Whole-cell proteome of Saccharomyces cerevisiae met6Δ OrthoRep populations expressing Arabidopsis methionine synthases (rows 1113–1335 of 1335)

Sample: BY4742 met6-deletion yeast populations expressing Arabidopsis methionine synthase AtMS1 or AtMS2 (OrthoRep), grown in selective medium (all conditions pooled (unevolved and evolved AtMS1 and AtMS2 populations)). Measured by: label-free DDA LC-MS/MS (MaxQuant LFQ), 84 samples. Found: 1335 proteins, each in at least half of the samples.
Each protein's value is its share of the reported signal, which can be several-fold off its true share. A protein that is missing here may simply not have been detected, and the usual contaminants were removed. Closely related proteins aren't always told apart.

- RPN12 – 26S proteasome regulatory subunit RPN12: 47 ppm, detected in 59 of 84
- DLD2 – D-2-hydroxyglutarate--pyruvate transhydrogenase DLD2: 47 ppm, detected in 70 of 84
- AIM9 – Altered inheritance of mitochondria protein 9, mitochondrial: 47 ppm, detected in 77 of 84
- ARC15 – Actin-related protein 2/3 complex subunit 5: 47 ppm, detected in 75 of 84
- TRP4 – Anthranilate phosphoribosyltransferase: 47 ppm, detected in 69 of 84
- SDH2 – Succinate dehydrogenase [ubiquinone] iron-sulfur subunit, mitochondrial: 47 ppm, detected in 57 of 84
- MET1 – Uroporphyrinogen-III C-methyltransferase: 46 ppm, detected in 70 of 84
- UTP4 – U3 small nucleolar RNA-associated protein 4: 46 ppm, detected in 73 of 84
- MHT1 – Homocysteine S-methyltransferase 1: 46 ppm, detected in 62 of 84
- SLT2 – Mitogen-activated protein kinase SLT2/MPK1: 46 ppm, detected in 70 of 84
- KRE6 – Beta-glucan synthesis-associated protein KRE6: 46 ppm, detected in 59 of 84
- CAB2 – Phosphopantothenate--cysteine ligase CAB2: 46 ppm, detected in 64 of 84
- HEM3 – Porphobilinogen deaminase: 46 ppm, detected in 76 of 84
- EFG1 – rRNA-processing protein EFG1: 45 ppm, detected in 64 of 84
- LSM3 – LSM complex subunit LSM3: 45 ppm, detected in 65 of 84
- NOP12 – Nucleolar protein 12: 45 ppm, detected in 65 of 84
- YOR131C – Uncharacterized hydrolase YOR131C: 45 ppm, detected in 65 of 84
- OM45 – Mitochondrial outer membrane protein OM45: 45 ppm, detected in 69 of 84
- CDC37 – Hsp90 co-chaperone Cdc37: 45 ppm, detected in 73 of 84
- KTR3 – Probable mannosyltransferase KTR3: 44 ppm, detected in 74 of 84
- TPM2 – Tropomyosin-2: 44 ppm, detected in 68 of 84
- YCR090C – UPF0587 protein YCR090C: 44 ppm, detected in 62 of 84
- STO1 – Nuclear cap-binding protein complex subunit 1: 44 ppm, detected in 74 of 84
- COA1 – Cytochrome c oxidase assembly factor 1: 44 ppm, detected in 64 of 84
- GOS1 – Golgi SNAP receptor complex member 1: 44 ppm, detected in 71 of 84
- SLY1 – Protein SLY1: 44 ppm, detected in 81 of 84
- RKI1 – Ribose-5-phosphate isomerase: 44 ppm, detected in 54 of 84
- FIS1 – Mitochondrial fission 1 protein: 44 ppm, detected in 66 of 84
- SPT6 – Transcription elongation factor SPT6: 44 ppm, detected in 76 of 84
- RHO5 – GTP-binding protein RHO5: 44 ppm, detected in 58 of 84
- MYO5 – Myosin-5: 43 ppm, detected in 63 of 84
- CKI1 – Choline kinase: 43 ppm, detected in 75 of 84
- YOL098C – Uncharacterized protein YOL098C: 43 ppm, detected in 70 of 84
- PDC6 – Pyruvate decarboxylase isozyme 3: 43 ppm, detected in 53 of 84
- ADI1 – Acireductone dioxygenase: 43 ppm, detected in 58 of 84
- AMS1 – Alpha-mannosidase: 43 ppm, detected in 75 of 84
- RMT2 – Protein arginine N-methyltransferase 2: 42 ppm, detected in 45 of 84
- UFD1 – Ubiquitin fusion degradation protein 1: 42 ppm, detected in 71 of 84
- YCK2 – Casein kinase I homolog 2: 42 ppm, detected in 79 of 84
- DID2 – Vacuolar protein-sorting-associated protein 46: 42 ppm, detected in 63 of 84
- AIM6 – Altered inheritance of mitochondria protein 6: 42 ppm, detected in 67 of 84
- RPA34 – DNA-directed RNA polymerase I subunit RPA34: 42 ppm, detected in 60 of 84
- RPC53 – DNA-directed RNA polymerase III subunit RPC4: 42 ppm, detected in 53 of 84
- FSH3 – Family of serine hydrolases 3: 42 ppm, detected in 63 of 84
- RBK1 – Ribokinase: 41 ppm, detected in 53 of 84
- YMR31 – Alpha-ketoglutarate dehydrogenase subunit 4, mitochondrial: 41 ppm, detected in 69 of 84
- AIM24 – Altered inheritance of mitochondria protein 24, mitochondrial: 41 ppm, detected in 69 of 84
- HPA3 – D-amino-acid N-acetyltransferase HPA3: 41 ppm, detected in 44 of 84
- YGR130C – Uncharacterized protein YGR130C: 41 ppm, detected in 78 of 84
- YDR476C – Uncharacterized protein YDR476C: 41 ppm, detected in 51 of 84
- CWP1 – Cell wall protein CWP1: 41 ppm, detected in 72 of 84
- TUB3 – Tubulin alpha-3 chain: 41 ppm, detected in 54 of 84
- SPC2 – Signal peptidase complex subunit 2: 41 ppm, detected in 65 of 84
- SKI6 – Exosome complex component SKI6: 41 ppm, detected in 59 of 84
- NMT1 – Glycylpeptide N-tetradecanoyltransferase: 40 ppm, detected in 77 of 84
- YKL069W – Free methionine-R-sulfoxide reductase: 40 ppm, detected in 59 of 84
- PPN1 – Endopolyphosphatase: 40 ppm, detected in 83 of 84
- TOM20 – Mitochondrial import receptor subunit TOM20: 40 ppm, detected in 64 of 84
- HSM3 – DNA mismatch repair protein HSM3: 40 ppm, detected in 68 of 84
- IMD2 – Inosine-5'-monophosphate dehydrogenase 2: 40 ppm, detected in 68 of 84
- XPT1 – Xanthine phosphoribosyltransferase 1: 39 ppm, detected in 49 of 84
- REH1 – Cytoplasmic 60S subunit biogenesis factor REH1: 39 ppm, detected in 64 of 84
- RCK2 – Serine/threonine-protein kinase RCK2: 39 ppm, detected in 66 of 84
- NUP159 – Nucleoporin NUP159: 39 ppm, detected in 69 of 84
- LSM6 – LSM complex subunit LSM6: 39 ppm, detected in 75 of 84
- DET1 – Broad-range acid phosphatase DET1: 39 ppm, detected in 66 of 84
- HXT7/HXT6 – High-affinity hexose transporter HXT7: 39 ppm, detected in 63 of 84
- SCW10 – Probable family 17 glucosidase SCW10: 39 ppm, detected in 76 of 84
- UFD4 – Ubiquitin fusion degradation protein 4: 39 ppm, detected in 80 of 84
- HRR25 – Casein kinase I homolog HRR25: 38 ppm, detected in 44 of 84
- YJR154W – Uncharacterized protein YJR154W: 38 ppm, detected in 62 of 84
- CDC21 – Thymidylate synthase: 38 ppm, detected in 82 of 84
- TIM13 – Mitochondrial import inner membrane translocase subunit TIM13: 38 ppm, detected in 62 of 84
- GPM2 – Phosphoglycerate mutase 2: 38 ppm, detected in 72 of 84
- GDH2 – NAD-specific glutamate dehydrogenase: 38 ppm, detected in 82 of 84
- YPK1 – Serine/threonine-protein kinase YPK1: 38 ppm, detected in 70 of 84
- MAS1 – Mitochondrial-processing peptidase subunit beta: 38 ppm, detected in 73 of 84
- NSA2 – Ribosome biogenesis protein NSA2: 38 ppm, detected in 50 of 84
- CIR2 – Probable electron transfer flavoprotein-ubiquinone oxidoreductase, mitochondrial: 37 ppm, detected in 79 of 84
- GNA1 – Glucosamine 6-phosphate N-acetyltransferase: 37 ppm, detected in 48 of 84
- ARO10 – Transaminated amino acid decarboxylase: 37 ppm, detected in 47 of 84
- ATP18 – ATP synthase subunit J, mitochondrial: 37 ppm, detected in 43 of 84
- YJR096W – Uncharacterized oxidoreductase YJR096W: 37 ppm, detected in 61 of 84
- IMP4 – U3 small nucleolar ribonucleoprotein protein IMP4: 37 ppm, detected in 72 of 84
- SCJ1 – DnaJ-related protein SCJ1: 37 ppm, detected in 60 of 84
- OST3 – Dolichyl-diphosphooligosaccharide--protein glycosyltransferase subunit 3: 37 ppm, detected in 63 of 84
- COX12 – Cytochrome c oxidase subunit 12, mitochondrial: 37 ppm, detected in 46 of 84
- ENT2 – Epsin-2: 36 ppm, detected in 68 of 84
- RPA43 – DNA-directed RNA polymerase I subunit RPA43: 35 ppm, detected in 48 of 84
- MCM7 – DNA replication licensing factor MCM7: 35 ppm, detected in 81 of 84
- HCA4 – ATP-dependent RNA helicase HCA4: 35 ppm, detected in 79 of 84
- RSR1 – Ras-related protein RSR1: 35 ppm, detected in 54 of 84
- SYP1 – Suppressor of yeast profilin deletion: 35 ppm, detected in 53 of 84
- SEC7 – ADP-ribosylation factor guanine nucleotide-exchange factor SEC7: 35 ppm, detected in 46 of 84
- MDN1 – Midasin: 34 ppm, detected in 54 of 84
- IML2 – Inclusion body clearance protein IML2: 34 ppm, detected in 72 of 84
- GIR2 – Protein GIR2: 34 ppm, detected in 50 of 84
- HEM1 – 5-aminolevulinate synthase, mitochondrial: 34 ppm, detected in 63 of 84
- APT2 – Adenine phosphoribosyltransferase 2: 34 ppm, detected in 77 of 84
- GDE1 – Glycerophosphocholine phosphodiesterase GDE1: 34 ppm, detected in 62 of 84
- TRM1 – tRNA (guanine(26)-N(2))-dimethyltransferase, mitochondrial: 33 ppm, detected in 81 of 84
- FAT1 – Very long-chain fatty acid transport protein: 33 ppm, detected in 65 of 84
- SCD6 – Protein SCD6: 33 ppm, detected in 62 of 84
- KRE9 – Cell wall synthesis protein KRE9: 33 ppm, detected in 56 of 84
- MDY2 – Ubiquitin-like protein MDY2: 33 ppm, detected in 79 of 84
- ELP2 – Elongator complex protein 2: 33 ppm, detected in 63 of 84
- CMS1 – Protein CMS1: 33 ppm, detected in 56 of 84
- YPD1 – Phosphorelay intermediate protein YPD1: 33 ppm, detected in 71 of 84
- TRM82 – tRNA (guanine-N(7)-)-methyltransferase non-catalytic subunit TRM82: 33 ppm, detected in 59 of 84
- RLP7 – Ribosome biogenesis protein RLP7: 32 ppm, detected in 47 of 84
- UTR4 – Enolase-phosphatase E1: 32 ppm, detected in 69 of 84
- GSH1 – Glutamate--cysteine ligase: 32 ppm, detected in 54 of 84
- ERG12 – Mevalonate kinase: 32 ppm, detected in 71 of 84
- BNA2 – Indoleamine 2,3-dioxygenase: 32 ppm, detected in 66 of 84
- PBA1 – Proteasome chaperone 1: 32 ppm, detected in 54 of 84
- YBR287W – Uncharacterized transporter YBR287W: 32 ppm, detected in 59 of 84
- MRPL49 – Large ribosomal subunit protein bL21m: 31 ppm, detected in 68 of 84
- KAP104 – Importin subunit beta-2: 31 ppm, detected in 48 of 84
- SCS7 – Ceramide very long chain fatty acid hydroxylase SCS7: 31 ppm, detected in 50 of 84
- GLO2 – Hydroxyacylglutathione hydrolase, cytoplasmic isozyme: 31 ppm, detected in 51 of 84
- SSD1 – Protein SSD1: 31 ppm, detected in 61 of 84
- STE23 – A-factor-processing enzyme: 31 ppm, detected in 58 of 84
- HOC1 – Putative glycosyltransferase HOC1: 31 ppm, detected in 83 of 84
- MCM5 – Minichromosome maintenance protein 5: 31 ppm, detected in 53 of 84
- LSG1 – Large subunit GTPase 1: 31 ppm, detected in 83 of 84
- YLR257W – Uncharacterized protein YLR257W: 31 ppm, detected in 47 of 84
- KTR4 – Probable mannosyltransferase KTR4: 30 ppm, detected in 71 of 84
- PUS1 – tRNA pseudouridine synthase 1: 30 ppm, detected in 71 of 84
- RTS1 – Serine/threonine-protein phosphatase 2A 56 kDa regulatory subunit delta isoform: 30 ppm, detected in 69 of 84
- NMA1 – Nicotinamide/nicotinic acid mononucleotide adenylyltransferase 1: 30 ppm, detected in 48 of 84
- SUR7 – Protein SUR7: 29 ppm, detected in 50 of 84
- ISN1 – IMP-specific 5'-nucleotidase 1: 29 ppm, detected in 58 of 84
- RRP40 – Exosome complex component RRP40: 29 ppm, detected in 82 of 84
- RSC8 – Chromatin structure-remodeling complex protein RSC8: 29 ppm, detected in 54 of 84
- DUR1,2 – Urea amidolyase: 29 ppm, detected in 83 of 84
- MSC1 – Meiotic sister chromatid recombination protein 1: 28 ppm, detected in 58 of 84
- ARO7 – Chorismate mutase: 28 ppm, detected in 54 of 84
- RCF2 – Respiratory supercomplex factor 2, mitochondrial: 28 ppm, detected in 42 of 84
- RFC4 – Replication factor C subunit 4: 28 ppm, detected in 52 of 84
- MDM38 – Mitochondrial distribution and morphology protein 38: 28 ppm, detected in 76 of 84
- AOS1 – DNA damage tolerance protein RHC31: 28 ppm, detected in 71 of 84
- ERG5 – C-22 sterol desaturase ERG5: 28 ppm, detected in 77 of 84
- PTM1 – Membrane protein PTM1: 28 ppm, detected in 75 of 84
- TAN1 – tRNA acetyltransferase TAN1: 28 ppm, detected in 59 of 84
- POM33 – Pore membrane protein of 33 kDa: 27 ppm, detected in 43 of 84
- TUM1 – Thiosulfate sulfurtransferase TUM1: 27 ppm, detected in 53 of 84
- FRA1 – Putative Xaa-Pro aminopeptidase FRA1: 27 ppm, detected in 61 of 84
- VPS4 – Vacuolar protein sorting-associated protein 4: 27 ppm, detected in 47 of 84
- NAM7 – ATP-dependent helicase NAM7: 27 ppm, detected in 49 of 84
- YJR142W – Uncharacterized protein YJR142W: 27 ppm, detected in 54 of 84
- ECM4 – Glutathione S-transferase omega-like 2: 27 ppm, detected in 69 of 84
- NAS6 – Probable 26S proteasome regulatory subunit p28: 26 ppm, detected in 49 of 84
- CDC73 – Cell division control protein 73: 26 ppm, detected in 50 of 84
- PTC3 – Protein phosphatase 2C homolog 3: 26 ppm, detected in 42 of 84
- EBP2 – rRNA-processing protein EBP2: 26 ppm, detected in 48 of 84
- MRPS9 – Small ribosomal subunit protein uS9m: 26 ppm, detected in 68 of 84
- BDS1 – Alkyl/aryl-sulfatase BDS1: 26 ppm, detected in 47 of 84
- ERO1 – Endoplasmic oxidoreductin-1: 26 ppm, detected in 64 of 84
- BPL1 – Biotin--protein ligase: 26 ppm, detected in 59 of 84
- UBP1 – Ubiquitin carboxyl-terminal hydrolase 1: 25 ppm, detected in 63 of 84
- MRPS17 – Small ribosomal subunit protein uS17m: 25 ppm, detected in 51 of 84
- MEF1 – Elongation factor G, mitochondrial: 25 ppm, detected in 59 of 84
- SRP101 – Signal recognition particle receptor subunit alpha homolog: 25 ppm, detected in 57 of 84
- MAK21 – Ribosome biogenesis protein MAK21: 24 ppm, detected in 79 of 84
- TMA46 – Translation machinery-associated protein 46: 24 ppm, detected in 67 of 84
- COT1 – Vacuolar zinc transporter COT1: 24 ppm, detected in 55 of 84
- RET1 – DNA-directed RNA polymerase III subunit RPC2: 24 ppm, detected in 54 of 84
- DBP9 – ATP-dependent RNA helicase DBP9: 24 ppm, detected in 56 of 84
- UTP22 – U3 small nucleolar RNA-associated protein 22: 24 ppm, detected in 60 of 84
- EXP1 – ER export of PMA1 protein 1: 24 ppm, detected in 59 of 84
- YFR006W – Uncharacterized peptidase YFR006W: 24 ppm, detected in 69 of 84
- SPN1 – Transcription factor SPN1: 24 ppm, detected in 62 of 84
- CMP2 – Serine/threonine-protein phosphatase 2B catalytic subunit A2: 24 ppm, detected in 72 of 84
- SHE2 – SWI5-dependent HO expression protein 2: 24 ppm, detected in 81 of 84
- DST1 – Transcription elongation factor S-II: 23 ppm, detected in 42 of 84
- CWH41 – Mannosyl-oligosaccharide glucosidase: 23 ppm, detected in 55 of 84
- PPZ1 – Serine/threonine-protein phosphatase PP-Z1: 23 ppm, detected in 78 of 84
- PWP2 – Periodic tryptophan protein 2: 23 ppm, detected in 73 of 84
- CMK1 – Calcium/calmodulin-dependent protein kinase I: 23 ppm, detected in 50 of 84
- UTP15 – U3 small nucleolar RNA-associated protein 15: 22 ppm, detected in 47 of 84
- UTP10 – U3 small nucleolar RNA-associated protein 10: 22 ppm, detected in 72 of 84
- OSM1 – Fumarate reductase 2: 22 ppm, detected in 55 of 84
- POS5 – NADH kinase POS5, mitochondrial: 22 ppm, detected in 66 of 84
- NOC2 – Nucleolar complex protein 2: 22 ppm, detected in 61 of 84
- PCC1 – EKC/KEOPS complex subunit PCC1: 21 ppm, detected in 47 of 84
- HBN1 – Putative nitroreductase HBN1: 21 ppm, detected in 43 of 84
- EFM1 – Protein-lysine N-methyltransferase EFM1: 21 ppm, detected in 62 of 84
- PXP2 – Peroxisomal protein 2: 21 ppm, detected in 51 of 84
- RQC2 – Ribosome quality control complex subunit 2: 20 ppm, detected in 56 of 84
- OSH6 – Oxysterol-binding protein homolog 6: 19 ppm, detected in 71 of 84
- MSC7 – Putative aldehyde dehydrogenase-like protein YHR039C: 19 ppm, detected in 45 of 84
- ARF3 – ADP-ribosylation factor 3: 19 ppm, detected in 44 of 84
- STR3 – Cystathionine beta-lyase: 18 ppm, detected in 42 of 84
- NRD1 – Protein NRD1: 17 ppm, detected in 54 of 84
- RRP15 – Ribosomal RNA-processing protein 15: 17 ppm, detected in 47 of 84
- PAN1 – Actin cytoskeleton-regulatory complex protein PAN1: 17 ppm, detected in 55 of 84
- MYO2 – Myosin-2: 17 ppm, detected in 51 of 84
- VPS29 – Vacuolar protein sorting-associated protein 29: 17 ppm, detected in 53 of 84
- CCP1 – Cytochrome c peroxidase, mitochondrial: 17 ppm, detected in 47 of 84
- RIM11 – Serine/threonine-protein kinase RIM11/MSD1: 16 ppm, detected in 54 of 84
- MRP1 – Small ribosomal subunit protein mS43: 16 ppm, detected in 44 of 84
- ENP1 – Essential nuclear protein 1: 15 ppm, detected in 50 of 84
- MPD1 – Protein disulfide-isomerase MPD1: 15 ppm, detected in 55 of 84
- KAP120 – Importin beta-like protein KAP120: 15 ppm, detected in 65 of 84
- SKI3 – Superkiller protein 3: 15 ppm, detected in 48 of 84
- YPR172W – Pyridoxamine 5'-phosphate oxidase homolog: 14 ppm, detected in 55 of 84
- THI20 – Hydroxymethylpyrimidine/phosphomethylpyrimidine kinase THI20: 14 ppm, detected in 51 of 84
- PHO81 – Phosphate system positive regulatory protein PHO81: 14 ppm, detected in 55 of 84
- PBR1 – Uncharacterized oxidoreductase YNL181W: 14 ppm, detected in 49 of 84
- GEA2 – ARF guanine-nucleotide exchange factor 2: 14 ppm, detected in 69 of 84
- CYB5 – Cytochrome b5: 14 ppm, detected in 50 of 84
- ABZ2 – Aminodeoxychorismate lyase: 13 ppm, detected in 49 of 84
- UTP8 – U3 small nucleolar RNA-associated protein 8: 13 ppm, detected in 47 of 84
- YME2 – Mitochondrial escape protein 2: 13 ppm, detected in 49 of 84
- ATG40 – Autophagy-related protein 40: 13 ppm, detected in 55 of 84
- EMW1 – Essential for maintenance of the cell wall protein 1: 12 ppm, detected in 52 of 84
- PSP2 – Protein PSP2: 11 ppm, detected in 53 of 84
- ALG9 – Alpha-1,2-mannosyltransferase ALG9: 11 ppm, detected in 57 of 84
- DIP2 – U3 small nucleolar RNA-associated protein 12: 9.5 ppm, detected in 50 of 84
- SSL2 – General transcription and DNA repair factor IIH helicase/translocase subunit XPB/SSL2: 8.7 ppm, detected in 61 of 84
- MET18 – DNA repair/transcription protein MET18/MMS19: 7 ppm, detected in 45 of 84
- AIM2 – Protein AIM2: 6.3 ppm, detected in 43 of 84
- INO1 – Inositol-3-phosphate synthase: 2.5 ppm, detected in 44 of 84